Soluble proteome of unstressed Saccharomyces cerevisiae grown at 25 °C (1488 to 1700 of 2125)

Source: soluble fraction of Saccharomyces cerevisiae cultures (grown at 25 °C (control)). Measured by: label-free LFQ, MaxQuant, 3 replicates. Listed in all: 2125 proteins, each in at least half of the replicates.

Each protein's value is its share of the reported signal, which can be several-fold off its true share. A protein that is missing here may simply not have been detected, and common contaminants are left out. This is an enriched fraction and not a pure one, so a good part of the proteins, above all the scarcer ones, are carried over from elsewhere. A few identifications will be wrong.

| Rank | Gene | Description | Abundance (ppm) | Seen in | Annotated in |
| --- | --- | --- | --- | --- | --- |
| 1488 | MOT2 | General negative regulator of transcription subunit 4 | 16 | 3/3 | cytoplasm and nucleus |
| 1489 | PTA1 | Pre-tRNA-processing protein PTA1 | 16 | 2/3 | nucleus |
| 1490 | UBP15 | Ubiquitin carboxyl-terminal hydrolase 15 | 16 | 3/3 | cytoplasm and cytosol |
| 1491 | VID22 | Vacuolar import and degradation protein 22 | 16 | 3/3 | cell membrane and nucleus |
| 1492 | UTP18 | U3 small nucleolar RNA-associated protein 18 | 16 | 2/3 | nucleus and nucleolus |
| 1493 | RPL22B | Large ribosomal subunit protein eL22B | 16 | 3/3 | cytoplasm |
| 1494 | CPA1 | Carbamoyl phosphate synthase arginine-specific small chain | 16 | 3/3 | cytoplasm |
| 1495 | LIP5 | Lipoyl synthase, mitochondrial | 16 | 3/3 | mitochondrion |
| 1496 | MSC6 | Meiotic sister-chromatid recombination protein 6, mitochondrial | 16 | 3/3 | mitochondrion |
| 1497 | AIM3 | Altered inheritance of mitochondria protein 3 | 16 | 3/3 | membrane raft |
| 1498 | DUS1 | tRNA-dihydrouridine(16/17) synthase [NAD(P)(+)] | 15 | 2/3 |  |
| 1499 | SCJ1 | DnaJ-related protein SCJ1 | 15 | 2/3 | endoplasmic reticulum |
| 1500 | PDR16 | Phosphatidylinositol transfer protein PDR16 | 15 | 3/3 | lipid droplet and microsome membrane |
| 1501 | TRM732 | tRNA (32-2'-O)-methyltransferase regulator TRM732 | 15 | 3/3 | cytoplasm |
| 1502 | RSC4 | Chromatin structure-remodeling complex subunit RSC4 | 15 | 3/3 | nucleus |
| 1503 | ELP6 | Elongator complex protein 6 | 15 | 3/3 | cytoplasm and nucleus |
| 1504 | MCM2 | DNA replication licensing factor MCM2 | 15 | 3/3 | nucleus |
| 1505 | RPC10 | DNA-directed RNA polymerases I, II, and III subunit RPABC4 | 15 | 3/3 | nucleus and nucleolus |
| 1506 | YLR225C | Uncharacterized SVF1-like protein YLR225C | 15 | 3/3 | cytoplasm |
| 1507 | FAU1 | 5-formyltetrahydrofolate cyclo-ligase | 15 | 3/3 | mitochondrion |
| 1508 | BDF1 | Bromodomain-containing factor 1 | 15 | 3/3 | nucleus |
| 1509 | NAB6 | RNA-binding protein NAB6 | 15 | 3/3 | cytoplasm |
| 1510 | PSK1 | Serine/threonine-protein kinase PSK1 | 15 | 3/3 | cytoplasm |
| 1511 | RPC37 | DNA-directed RNA polymerase III subunit RPC5 | 15 | 3/3 | nucleus |
| 1512 | SEH1 | Nucleoporin SEH1 | 15 | 3/3 | nucleus and nuclear pore complex |
| 1513 | NUP42 | Nucleoporin NUP42 | 15 | 3/3 | nucleus and nuclear pore complex |
| 1514 | TIM13 | Mitochondrial import inner membrane translocase subunit TIM13 | 15 | 3/3 | mitochondrion |
| 1515 | TYW3 | tRNA wybutosine-synthesizing protein 3 | 15 | 3/3 |  |
| 1516 | MET5 | Sulfite reductase [NADPH] subunit beta | 15 | 3/3 | cytoplasm |
| 1517 | ATP4 | ATP synthase subunit 4, mitochondrial | 15 | 3/3 | mitochondrion |
| 1518 | UTP5 | U3 small nucleolar RNA-associated protein 5 | 15 | 3/3 | nucleus and nucleolus |
| 1519 | DET1 | Broad-range acid phosphatase DET1 | 15 | 3/3 | cytoplasm and nucleus |
| 1520 | YBR056W | Uncharacterized glycosyl hydrolase YBR056W | 15 | 3/3 | mitochondrion |
| 1521 | PHO4 | Phosphate system positive regulatory protein PHO4 | 15 | 3/3 | cytoplasm and nucleus |
| 1522 | LEC1 | PX domain-containing protein LEC1 | 15 | 3/3 | endoplasmic reticulum and lipid droplet |
| 1523 | BEM4 | GTPase-GDP dissociation stimulator BEM4 | 15 | 3/3 | nucleus and cytoplasm |
| 1524 | EHT1 | Medium-chain fatty acid ethyl ester synthase/esterase 2 | 15 | 2/3 |  |
| 1525 | MDE1 | Methylthioribulose-1-phosphate dehydratase | 15 | 3/3 | cytoplasm |
| 1526 | INM1 | Inositol monophosphatase 1 | 15 | 3/3 | cytoplasm and nucleus |
| 1527 | TOP1 | DNA topoisomerase 1 | 15 | 3/3 | nucleus and nucleolus |
| 1528 | YKE2 | Prefoldin subunit 6 | 15 | 3/3 | nucleus |
| 1529 | BUD17 | Putative pyridoxal kinase BUD17 | 15 | 3/3 | cytoplasm and nucleus |
| 1530 | MIC19 | MICOS complex subunit MIC19 | 15 | 2/3 | mitochondrion |
| 1531 | REH1 | Cytoplasmic 60S subunit biogenesis factor REH1 | 15 | 3/3 | cytoplasm |
| 1532 | OCA1 | Putative tyrosine-protein phosphatase OCA1 | 14 | 3/3 | cytoplasm |
| 1533 | SMD3 | Small nuclear ribonucleoprotein Sm D3 | 14 | 3/3 | cytoplasm and cytosol |
| 1534 | PDS5 | Sister chromatid cohesion protein PDS5 | 14 | 2/3 | nucleus |
| 1535 | SHE3 | SWI5-dependent HO expression protein 3 | 14 | 3/3 | endoplasmic reticulum |
| 1536 | OSH6 | Oxysterol-binding protein homolog 6 | 14 | 3/3 | cytoplasm and cell membrane |
| 1537 | AIM46 | Altered inheritance of mitochondria protein 46, mitochondrial | 14 | 3/3 | mitochondrion |
| 1538 | KRE6 | Beta-glucan synthesis-associated protein KRE6 | 14 | 3/3 | Golgi |
| 1539 | CST6 | ATF/CREB activator 2 | 14 | 3/3 | nucleus |
| 1540 | IVY1 | Protein IVY1 | 14 | 3/3 | vacuole |
| 1541 | AST1 | Protein AST1 | 14 | 3/3 | cell membrane and membrane raft |
| 1542 | CDC55 | Protein phosphatase PP2A regulatory subunit B | 14 | 3/3 |  |
| 1543 | SEM1 | 26S proteasome complex subunit SEM1 | 14 | 3/3 |  |
| 1544 | FMP52 | Protein FMP52, mitochondrial | 14 | 3/3 | mitochondrion |
| 1545 | LTP1 | Low molecular weight phosphotyrosine protein phosphatase | 14 | 3/3 | cytoplasm |
| 1546 | SGN1 | RNA-binding protein SGN1 | 14 | 3/3 | cytoplasm |
| 1547 | BZZ1 | Protein BZZ1 | 14 | 3/3 | cytoplasm and cytoskeleton |
| 1548 | SAP185 | SIT4-associating protein SAP185 | 14 | 3/3 |  |
| 1549 | RQC1 | Ribosome quality control complex subunit 1 | 14 | 2/3 | cytoplasm |
| 1550 | TFC7 | Transcription factor tau 55 kDa subunit | 14 | 2/3 | nucleus |
| 1551 | PHO85 | Cyclin-dependent protein kinase PHO85 | 14 | 3/3 | cytoplasm and nucleus |
| 1552 | TFA2 | Transcription initiation factor IIE subunit beta | 14 | 3/3 | nucleus |
| 1553 | YNK1 | Nucleoside diphosphate kinase | 14 | 3/3 | cytoplasm and mitochondrion |
| 1554 | PRI2 | DNA primase large subunit | 14 | 3/3 |  |
| 1555 | POP2 | Poly(A) ribonuclease POP2 | 14 | 3/3 | cytoplasm and nucleus |
| 1556 | URB1 | Nucleolar pre-ribosomal-associated protein 1 | 14 | 3/3 | nucleus and nucleolus |
| 1557 | SMT3 | Ubiquitin-like protein SMT3 | 13 | 3/3 |  |
| 1558 | AYR1 | NADPH-dependent 1-acyldihydroxyacetone phosphate reductase | 13 | 3/3 | lipid droplet and mitochondrion |
| 1559 | SSU72 | RNA polymerase II subunit A C-terminal domain phosphatase SSU72 | 13 | 3/3 | nucleus |
| 1560 | IRR1 | Cohesin subunit SCC3 | 13 | 3/3 | nucleus and chromosome |
| 1561 | SPC19 | DASH complex subunit SPC19 | 13 | 3/3 | nucleus and cytoplasm |
| 1562 | ABZ2 | Aminodeoxychorismate lyase | 13 | 3/3 | cytoplasm |
| 1563 | LRP1 | Exosome complex protein LRP1 | 13 | 2/3 | nucleus |
| 1564 | SOK2 | Protein SOK2 | 13 | 3/3 | nucleus |
| 1565 | SRP21 | Signal recognition particle subunit SRP21 | 13 | 3/3 | cytoplasm and nucleus |
| 1566 | YPD1 | Phosphorelay intermediate protein YPD1 | 13 | 2/3 | cytoplasm and nucleus |
| 1567 | SAP190 | SIT4-associating protein SAP190 | 13 | 2/3 | cytoplasm |
| 1568 | BOI2 | BEM1-interacting protein 2 | 13 | 3/3 | bud and bud neck |
| 1569 | KAE1 | tRNA N6-adenosine threonylcarbamoyltransferase | 13 | 3/3 | cytoplasm and nucleus |
| 1570 | VID30 | GID complex subunit 1 | 13 | 2/3 | nucleus and cytoplasm |
| 1571 | SST2 | Protein SST2 | 13 | 3/3 |  |
| 1572 | DIP2 | U3 small nucleolar RNA-associated protein 12 | 13 | 3/3 | nucleus and nucleolus |
| 1573 | YME1 | Mitochondrial inner membrane i-AAA protease supercomplex subunit YME1 | 13 | 3/3 | mitochondrion |
| 1574 | BUD23 | 18S rRNA (guanine(1575)-N(7))-methyltransferase | 13 | 3/3 | cytoplasm and nucleus |
| 1575 | ECM25 | Protein ECM25 | 13 | 3/3 | cytoplasm |
| 1576 | DEG1 | tRNA pseudouridine(38/39) synthase | 13 | 3/3 | nucleus |
| 1577 | RIM11 | Serine/threonine-protein kinase RIM11/MSD1 | 13 | 3/3 |  |
| 1578 | PDC5 | Pyruvate decarboxylase isozyme 2 | 13 | 3/3 | cytoplasm and nucleus |
| 1579 | SEC63 | Protein translocation protein SEC63 | 13 | 3/3 | endoplasmic reticulum and nucleus |
| 1580 | NOP8 | 60S ribosome subunit biogenesis protein NOP8 | 13 | 3/3 | nucleus and nucleolus |
| 1581 | PRS2 | Ribose-phosphate pyrophosphokinase 2 | 13 | 3/3 | cytoplasm |
| 1582 | YSC84 | Protein YSC84 | 13 | 2/3 | cytoplasm and cytoskeleton |
| 1583 | MHT1 | Homocysteine S-methyltransferase 1 | 13 | 3/3 | cytoplasm |
| 1584 | CDC43 | Geranylgeranyl transferase type-1 subunit beta | 13 | 3/3 | cytoplasm |
| 1585 | MOB1 | DBF2 kinase activator protein MOB1 | 13 | 3/3 | cytoplasm and nucleus |
| 1586 | YJR142W | Uncharacterized protein YJR142W | 13 | 3/3 |  |
| 1587 | RTT107 | Regulator of Ty1 transposition protein 107 | 12 | 3/3 | nucleus |
| 1588 | GCN3 | Translation initiation factor eIF2B subunit alpha | 12 | 3/3 | cytoplasm and cytosol |
| 1589 | YJU2 | Splicing factor YJU2 | 12 | 3/3 | nucleus |
| 1590 | COG8 | Conserved oligomeric Golgi complex subunit 8 | 12 | 3/3 | Golgi |
| 1591 | SKY1 | Serine/threonine-protein kinase SKY1 | 12 | 3/3 |  |
| 1592 | EFM2 | Protein-lysine N-methyltransferase EFM2 | 12 | 3/3 | cytoplasm |
| 1593 | AFG1 | Protein AFG1 | 12 | 3/3 |  |
| 1594 | NOB1 | 20S-pre-rRNA D-site endonuclease NOB1 | 12 | 3/3 | cytoplasm and nucleus |
| 1595 | CAB3 | Coenzyme A biosynthesis protein 3 | 12 | 3/3 | cytoplasm |
| 1596 | RRT2 | Diphthine methyltransferase | 12 | 3/3 | cytoplasm and endosome |
| 1597 | HAT1 | Histone acetyltransferase type B catalytic subunit | 12 | 3/3 | cytoplasm and nucleus |
| 1598 | SEC61 | Protein transport protein SEC61 | 12 | 2/3 | endoplasmic reticulum |
| 1599 | IST2 | Increased sodium tolerance protein 2 | 12 | 3/3 | cell membrane |
| 1600 | AKR1 | Palmitoyltransferase AKR1 | 12 | 3/3 | early endosome membrane and Golgi |
| 1601 | LOC1 | 60S ribosomal subunit assembly/export protein LOC1 | 12 | 2/3 | nucleus and nucleolus |
| 1602 | YGR117C | Uncharacterized protein YGR117C | 12 | 3/3 |  |
| 1603 | RNA15 | mRNA 3'-end-processing protein RNA15 | 12 | 3/3 | nucleus |
| 1604 | BUB3 | Spindle assembly checkpoint protein BUB3 | 12 | 2/3 | nucleus and chromosome |
| 1605 | RXT2 | Transcriptional regulatory protein RXT2 | 12 | 3/3 | nucleus |
| 1606 | YHR127W | Uncharacterized protein YHR127W | 12 | 3/3 |  |
| 1607 | ATG19 | Autophagy-related protein 19 | 12 | 3/3 | preautophagosomal structure membrane |
| 1608 | BUD21 | U3 small nucleolar RNA-associated protein 16 | 12 | 3/3 | nucleus and nucleolus |
| 1609 | SWH1 | Oxysterol-binding protein homolog 1 | 12 | 3/3 | Golgi and nucleus |
| 1610 | LSM1 | LSM1-LSM7 complex subunit LSM1 | 12 | 3/3 | nucleus and cytoplasm |
| 1611 | UBX5 | UBX domain-containing protein 5 | 12 | 3/3 | nucleus and cytoplasm |
| 1612 | RAS1 | Ras-like protein 1 | 12 | 2/3 | cell membrane |
| 1613 | INP51 | Phosphatidylinositol 4,5-bisphosphate 5-phosphatase INP51 | 11 | 3/3 | cytoplasm and cytoskeleton |
| 1614 | DUG2 | Probable di- and tripeptidase DUG2 | 11 | 3/3 | cytoplasm and nucleus |
| 1615 | HRR25 | Casein kinase I homolog HRR25 | 11 | 3/3 | cytoplasm and nucleus |
| 1616 | NUP157 | Nucleoporin NUP157 | 11 | 3/3 | nucleus and nuclear pore complex |
| 1617 | SND1 | SRP-independent targeting protein 1 | 11 | 3/3 | cytoplasm |
| 1618 | DSE4 | Glucan endo-1,3-beta-D-glucosidase 1 | 11 | 3/3 | secreted and cell wall |
| 1619 | DFR1 | Dihydrofolate reductase | 11 | 3/3 |  |
| 1620 | TCB2 | Tricalbin-2 | 11 | 2/3 | cell membrane and endoplasmic reticulum |
| 1621 | YNL193W | Uncharacterized protein YNL193W | 11 | 3/3 |  |
| 1622 | MAK11 | Protein MAK11 | 11 | 3/3 | nucleus and nucleolus |
| 1623 | NPL6 | Chromatin structure-remodeling complex subunit RSC7 | 11 | 2/3 | nucleus |
| 1624 | RGD2 | Rho-GTPase-activating protein RGD2 | 11 | 3/3 |  |
| 1625 | NIC96 | Nucleoporin NIC96 | 11 | 3/3 | nucleus and nuclear pore complex |
| 1626 | KRE5 | Killer toxin-resistance protein 5 | 11 | 3/3 | endoplasmic reticulum |
| 1627 | TFG1 | Transcription initiation factor IIF subunit alpha | 11 | 3/3 | nucleus |
| 1628 | PIK1 | Phosphatidylinositol 4-kinase PIK1 | 11 | 3/3 | nucleus and Golgi |
| 1629 | PTK2 | Serine/threonine-protein kinase PTK2/STK2 | 11 | 3/3 | nucleus and cytoplasm |
| 1630 | YHR112C | Uncharacterized trans-sulfuration enzyme YHR112C | 11 | 3/3 |  |
| 1631 | RRT14 | Regulator of rDNA transcription protein 14 | 11 | 2/3 | nucleus and nucleolus |
| 1632 | MRPL35 | Large ribosomal subunit protein mL38 | 11 | 2/3 | mitochondrion |
| 1633 | MED8 | Mediator of RNA polymerase II transcription subunit 8 | 11 | 3/3 | nucleus |
| 1634 | YCS4 | Condensin complex subunit 1 | 11 | 2/3 | nucleus and chromosome |
| 1635 | RFC2 | Replication factor C subunit 2 | 11 | 2/3 | nucleus |
| 1636 | HRK1 | Serine/threonine-protein kinase HRK1 | 11 | 3/3 | cytoplasm |
| 1637 | YGR266W | Uncharacterized protein YGR266W | 11 | 3/3 |  |
| 1638 | YCR087C-A | UPF0743 protein YCR087C-A | 11 | 3/3 | nucleus and nucleolus |
| 1639 | SRP40 | Suppressor protein SRP40 | 11 | 3/3 |  |
| 1640 | RQT4 | RQC trigger complex subunit RQT4 | 11 | 2/3 | cytoplasm and cytosol |
| 1641 | OCA5 | Oxidant-induced cell-cycle arrest protein 5 | 11 | 3/3 | cytoplasm |
| 1642 | RNH202 | Ribonuclease H2 subunit B | 11 | 3/3 | nucleus |
| 1643 | HEM15 | Ferrochelatase, mitochondrial | 11 | 3/3 | mitochondrion |
| 1644 | TOA1 | Transcription initiation factor IIA large subunit | 11 | 3/3 | cytoplasm and nucleus |
| 1645 | SLK19 | Kinetochore protein SLK19 | 10 | 3/3 | chromosome and centromere |
| 1646 | NUP120 | Nucleoporin NUP120 | 10 | 3/3 | nucleus and nuclear pore complex |
| 1647 | PKC1 | Protein kinase C-like 1 | 10 | 3/3 |  |
| 1648 | SIT4 | Serine/threonine-protein phosphatase PP1-1 | 10 | 3/3 | cytoplasm |
| 1649 | ARG7 | Arginine biosynthesis bifunctional protein ArgJ, mitochondrial | 10 | 3/3 | mitochondrion |
| 1650 | GDH2 | NAD-specific glutamate dehydrogenase | 10 | 3/3 |  |
| 1651 | RBA50 | RNA polymerase II-associated protein RBA50 | 10 | 3/3 | cytoplasm |
| 1652 | HDA1 | Histone deacetylase HDA1 | 10 | 3/3 | nucleus |
| 1653 | RRP46 | Exosome complex component RRP46 | 10 | 2/3 | cytoplasm and nucleus |
| 1654 | YMR124W | Uncharacterized protein YMR124W | 10 | 2/3 |  |
| 1655 | IRC25 | Proteasome chaperone 3 | 10 | 3/3 |  |
| 1656 | YAP1801 | Clathrin coat assembly protein AP180A | 10 | 3/3 | bud and bud neck |
| 1657 | BRO1 | Vacuolar-sorting protein BRO1 | 10 | 2/3 | cytoplasm and endosome |
| 1658 | DOP1 | Protein DOP1 | 10 | 2/3 | Golgi |
| 1659 | OCA2 | Tyrosine-protein phosphatase-like protein OCA2 | 10 | 3/3 | cytoplasm |
| 1660 | UTR1 | NAD(+) kinase | 10 | 3/3 |  |
| 1661 | RBK1 | Ribokinase | 10 | 3/3 | cytoplasm and nucleus |
| 1662 | MYO3 | Myosin-3 | 10 | 2/3 | cytoplasm and cytoskeleton |
| 1663 | CCW14 | Covalently-linked cell wall protein 14 | 10 | 3/3 | secreted and cell wall |
| 1664 | NDC80 | Kinetochore protein NDC80 | 10 | 3/3 | nucleus and chromosome |
| 1665 | POL2 | DNA polymerase epsilon catalytic subunit A | 10 | 2/3 | nucleus |
| 1666 | GIN4 | Serine/threonine-protein kinase GIN4 | 10 | 2/3 | cytoplasm and bud neck |
| 1667 | HOS3 | Histone deacetylase HOS3 | 10 | 3/3 | nucleus |
| 1668 | DPL1 | Sphingosine-1-phosphate lyase | 10 | 3/3 | endoplasmic reticulum |
| 1669 | TIM50 | Mitochondrial import inner membrane translocase subunit TIM50 | 9.9 | 3/3 | mitochondrion |
| 1670 | HAA1 | Transcriptional activator HAA1 | 9.9 | 3/3 | nucleus |
| 1671 | RIM15 | Serine/threonine-protein kinase RIM15 | 9.9 | 3/3 | cytoplasm and nucleus |
| 1672 | HSF1 | Heat shock transcription factor | 9.9 | 2/3 | nucleus |
| 1673 | WHI3 | Protein WHI3 | 9.9 | 3/3 |  |
| 1674 | EXG2 | Glucan 1,3-beta-glucosidase 2 | 9.9 | 3/3 | cell membrane |
| 1675 | YOR283W | Broad-specificity phosphatase YOR283W | 9.9 | 3/3 | cytoplasm and nucleus |
| 1676 | SPT8 | SAGA complex subunit SPT8 | 9.9 | 3/3 | nucleus |
| 1677 | HPR1 | THO complex subunit HPR1 | 9.9 | 3/3 | nucleus |
| 1678 | CDC123 | Translation initiation factor eIF2 assembly protein | 9.9 | 3/3 | cytoplasm |
| 1679 | TAF5 | SAGA complex/transcription factor TFIID complex subunit TAF5 | 9.8 | 3/3 | nucleus |
| 1680 | SRX1 | Sulfiredoxin | 9.7 | 2/3 | cytoplasm and nucleus |
| 1681 | YGR017W | Uncharacterized protein YGR017W | 9.7 | 2/3 |  |
| 1682 | YCF1 | Metal resistance protein YCF1 | 9.7 | 2/3 | vacuole |
| 1683 | MSH2 | DNA mismatch repair protein MSH2 | 9.7 | 3/3 | nucleus |
| 1684 | PSK2 | Serine/threonine-protein kinase PSK2 | 9.6 | 3/3 | cytoplasm |
| 1685 | KRE2 | Glycolipid 2-alpha-mannosyltransferase | 9.6 | 3/3 | Golgi |
| 1686 | LSM2 | LSM complex subunit LSM2 | 9.5 | 2/3 | nucleus and nucleolus |
| 1687 | SGD1 | Suppressor of glycerol defect protein 1 | 9.5 | 3/3 | nucleus and nucleolus |
| 1688 | RCN1 | Calcipressin-like protein | 9.5 | 3/3 |  |
| 1689 | VPS60 | Vacuolar protein-sorting-associated protein 60 | 9.5 | 2/3 | endosome membrane and vacuole |
| 1690 | DPB2 | DNA polymerase epsilon subunit B | 9.5 | 2/3 | cytoplasm and nucleus |
| 1691 | TPK3 | cAMP-dependent protein kinase type 3 | 9.5 | 3/3 |  |
| 1692 | YDR239C | Uncharacterized protein YDR239C | 9.4 | 3/3 | cytoplasm |
| 1693 | NUP82 | Nucleoporin NUP82 | 9.4 | 3/3 | nucleus and nuclear pore complex |
| 1694 | GTB1 | Glucosidase 2 subunit beta | 9.3 | 3/3 | endoplasmic reticulum |
| 1695 | JIP5 | WD repeat-containing protein JIP5 | 9.3 | 2/3 | nucleus and nucleolus |
| 1696 | APA2 | Diadenosine 5',5'''-P1,P4-tetraphosphate phosphorylase 2 | 9.3 | 3/3 | cytoplasm and nucleus |
| 1697 | RAM2 | Protein farnesyltransferase/geranylgeranyltransferase type-1 subunit alpha | 9.2 | 3/3 | cytoplasm |
| 1698 | CEX1 | Cytoplasmic export protein 1 | 9.2 | 3/3 | cytoplasm |
| 1699 | ARA2 | D-arabinose 1-dehydrogenase | 9.2 | 3/3 |  |
| 1700 | NIP7 | 60S ribosome subunit biogenesis protein NIP7 | 9.2 | 3/3 | cytoplasm and nucleus |